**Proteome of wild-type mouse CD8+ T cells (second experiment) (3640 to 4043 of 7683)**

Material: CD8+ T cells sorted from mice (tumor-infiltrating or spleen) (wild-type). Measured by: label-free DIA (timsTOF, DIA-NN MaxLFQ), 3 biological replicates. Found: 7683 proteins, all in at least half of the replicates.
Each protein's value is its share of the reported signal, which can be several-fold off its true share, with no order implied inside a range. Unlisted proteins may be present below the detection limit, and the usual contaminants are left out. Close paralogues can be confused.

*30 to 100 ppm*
- Aars2
- Abhd16a
- Abhd6
- Acsl3
- Adck1
- Adi1
- Adissp
- Afdn
- Ago1
- Akap10
- Akap13
- Aldh5a1
- Alg2
- Alg9
- Amacr
- Ambra1
- Ank2
- Ano6
- Ap3s1
- Apbb2
- Araf
- Arap3
- Arglu1
- Arhgap30
- Arhgef18
- Arid1b
- Armc8
- Armh3
- Ascc2
- Ascc3
- Atm
- Axl
- Bcl7c
- Bend5
- Birc2
- Bloc1s3
- Bola1
- Bptf
- Brf1
- Bst1
- Camk1d
- Camk2g
- Camkk1
- Camkk2
- Cand2
- Cant1
- Carm1
- Casc3
- Ccdc12
- Ccdc6
- Ccdc86
- Ccdc88b
- Ccdc91
- Ccl6
- Cdk5rap3
- Cdk7
- Cds2
- Cdyl
- Cebpb
- Cenpo
- Cep152
- Cfap20
- Chp1
- Ciao1
- Clcn3
- Clec5a
- Clec6a
- Clip2
- Cmklr1
- Cmtr1
- Cog5
- Col14a1
- Cox5b
- Cpox
- Cpsf4
- Crat
- Crnkl1
- Crybg1
- Crybg3
- Csad
- Csrp2
- Ctc1
- Ctcf
- Ctdspl2
- Ctr9
- Ctsw
- Cyfip2
- Cyria
- Cyth1
- Dcp1a
- Ddx24
- Def6
- Depdc5
- Deptor
- Derl2
- Dhdh
- Dhrs7
- Dhx38
- Dimt1
- Dmxl2
- Dpy19l1
- Dse
- Dtd2
- Dtnbp1
- Dus3l
- Ece1
- Echdc1
- Eef1akmt2
- Eefsec
- Eif1a
- Eif2ak2
- Eif2b2
- Elf1
- Elmod2
- Elovl1
- Elp4
- Emilin2
- Enpp1
- Etv6
- Exog
- Exosc5
- F11r
- Fbxl20
- Fchsd1
- Fgd2
- Fis1
- Flad1
- Flot2
- Gigyf2
- Gimap9
- Gins3
- Glmn
- Golph3l
- Gsdme
- Gtf2e2
- H2-DMb1
- H2-Eb1
- Hacd2
- Hars2
- Haus6
- Hdac8
- Hdhd5
- Hectd1
- Hells
- Herc4
- Hexim1
- Hsdl1
- Hspb1
- Hspbap1
- Htra1
- Iap
- Ifi207
- Ikbkg
- Ikzf3
- Impdh1
- Ints2
- Ints8
- Isg20
- Itch
- Kat7
- Kcmf1
- Kdm3b
- Kif13a
- Kif13b
- Kif1b
- Kifc5b
- Kirrel1
- Kmt5c
- Kras
- Kyat3
- Lactb
- Larp4
- Lemd3
- Limd2
- Lin7c
- Lman2l
- Lrch1
- Lrsam1
- Lypla2
- Maco1
- Mad1l1
- Man1a1
- Man2c1
- Mapk9
- Mapre2
- Mars2
- Mast4
- Mau2
- Mcu
- Mepce
- Mfge8
- Mkln1
- Mlh1
- Mob3a
- Mpg
- Mpnd
- Mpo
- Mrpl45
- Mrpl55
- Mrps11
- Mrps21
- Mrps24
- Mrps5
- Mrps7
- Msi2
- Msl2
- Mt2
- Mtch1
- Mtr
- Mvd
- Myd88
- Myo6
- Nadk2
- Nbas
- Nbea
- Nbeal2
- Ncaph
- Ncbp3
- Ncoa3
- Ncor2
- Ndufaf4
- Necap1
- Nek3
- Nek9
- Nelfa
- Nelfb
- Nf1
- Nfic
- Nfrkb
- Nfx1
- Nid1
- Nmd3
- Nmral1
- Nmt2
- Noc4l
- Nova1
- Nubp2
- Nudt14
- Numb
- Opa3
- Otud4
- Papola
- Parp2
- Parvg
- Pdgfrb
- Pea15
- Pex11b
- Pfn2
- Phactr4
- Phc2
- Phf6
- Pias1
- Pigt
- Pik3c3
- Pik3cd
- Pik3r1
- Pik3r4
- Pitpnc1
- Plin2
- Plscr3
- Pnisr
- Pold2
- Pop1
- Ppox
- Ppp1r11
- Ppp1r3d
- Ppp3cc
- Ppp4r1
- Ppp4r3b
- Ppp6r2
- Prkab1
- Psmc3ip
- Psmg1
- Ptp4a2
- Ptpmt1
- Ptpn12
- Ptpn9
- Ptpra
- Pum1
- Q9CYI0 Protein Njmu-R1
- Rab3gap2
- Rabgap1
- Rabggta
- Ranbp9
- Rapgef6
- Rbm26
- Rbm5
- Rcn3
- Rdh14
- Rel
- Relb
- Rlf
- Rmdn3
- Rnaseh2b
- Rnf114
- Rnf170
- Rnf7
- Rpap1
- Rps19bp1
- Rps6ka5
- Rrp1
- Rrp8
- Rtf2
- Samd4b
- Saraf
- Sash1
- Scfd2
- Sdf2
- Serhl
- Serpine1
- Sgcd
- Siae
- Sirt7
- Sla
- Slc15a4
- Slc1a5
- Slc25a15
- Slc25a51
- Slc37a2
- Slc43a2
- Slc44a2
- Slfn9
- Sltm
- Smarca2
- Smc6
- Smyd5
- Snx13
- Sord
- Sos1
- Specc1l
- Sphk1
- Sppl2a
- Srbd1
- Stambp
- Stx6
- Stx8
- Sumo3
- Surf1
- Synj2bp
- Tank
- Tbc1d22a
- Tbc1d9b
- Tbl1x
- Tbl2
- Tbpl1
- Tbrg4
- Tep1
- Tex10
- Tgfbr2
- Thbs1
- Thg1l
- Tjp2
- Tmed3
- Tmem126a
- Tmem97
- Tmem9b
- Tmx2
- Tp53bp1
- Trappc9
- Trex1
- Trim16
- Trip11
- Trir
- Trmt6
- Trmt61a
- Trps1
- Tubg1
- Tusc3
- Tut7
- Txn2
- Uba7
- Ube2d1
- Ube2g1
- Ube2o
- Ube2r2
- Ube4b
- Ubxn7
- Ufc1
- Uhrf1
- Upf2
- Uqcc1
- Usp16
- Usp3
- Utp25
- Utp6
- Vamp5
- Vma22
- Vps16
- Vps4a
- Vps50
- Wapl
- Washc1
- Wdfy4
- Wdr26
- Wdr74
- Wwp1
- Zc3h11a
- Zc3h4
- Zdhhc20
- Zfp869
- Zgpat
- Znf22
- Znf326
- Znf830